# THO complex subunit Tho1 (NCU07865) in Neurospora crassa [Q7SBU4]

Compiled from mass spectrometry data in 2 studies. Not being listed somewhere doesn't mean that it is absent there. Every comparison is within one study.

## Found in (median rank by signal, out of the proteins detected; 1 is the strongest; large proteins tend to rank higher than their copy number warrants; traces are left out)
- conidia [#1800 of 3600 (1 study)]
- mycelium [#2000 of 3600 (1 study)]
- cultured cells [#2200 of 3600 (1 study)]